UBC, Uncharacterized protein in Macaca mulatta [A0A1D5QFJ9]

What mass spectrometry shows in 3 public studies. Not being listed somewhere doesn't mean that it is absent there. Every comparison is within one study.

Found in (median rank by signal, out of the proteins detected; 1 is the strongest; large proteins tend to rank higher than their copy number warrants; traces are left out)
* seminal plasma  no. 220 of 1600 (1 study)

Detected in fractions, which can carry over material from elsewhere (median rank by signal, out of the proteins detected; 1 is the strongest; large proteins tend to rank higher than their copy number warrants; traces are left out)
* amniotic fluid, depleted of abundant proteins  no. 220 of 1300 (1 study)

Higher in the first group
* albumin-depleted amniotic fluid from pregnant rhesus macaques | gestation day 110 vs day 85 | 1.6x (n=7)
* albumin-depleted amniotic fluid from pregnant rhesus macaques | gestation day 135 vs day 85 | 1.5x (n=7)

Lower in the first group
* lens nucleus of female rhesus macaques | water-insoluble vs water-soluble fraction, old | 2.8x (n=4)